## MMS19-like protein, putative (PF3D7_0505000) in Plasmodium falciparum

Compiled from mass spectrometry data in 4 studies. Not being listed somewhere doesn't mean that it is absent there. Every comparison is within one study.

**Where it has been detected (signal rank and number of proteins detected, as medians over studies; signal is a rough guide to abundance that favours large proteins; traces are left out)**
* cultured cells (Plasmodium falciparum with Homo sapiens) — rank 720 of 2600 (1 study)
* asexual blood stage (Plasmodium falciparum with Homo sapiens) — rank 1700 of 5900 (1 study)
* cultured cells — rank 1800 of 3800 (2 studies, 1400 to 2200)
* gametocytes — rank 2200 of 4300 (1 study)